## Rhoptry-associated membrane antigen (PF3D7_0707300) in Plasmodium falciparum

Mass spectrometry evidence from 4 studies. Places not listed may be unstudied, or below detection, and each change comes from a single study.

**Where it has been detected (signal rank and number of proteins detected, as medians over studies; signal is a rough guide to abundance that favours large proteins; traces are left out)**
• gametocytes; #630 of 4300 (1 study)
• cultured cells (Plasmodium falciparum with Homo sapiens); #620 of 2500 (1 study)
• cultured cells; #1000 of 3800 (2 studies, 870 to 1200)
• asexual blood stage (Plasmodium falciparum with Homo sapiens); #2900 of 5900 (1 study)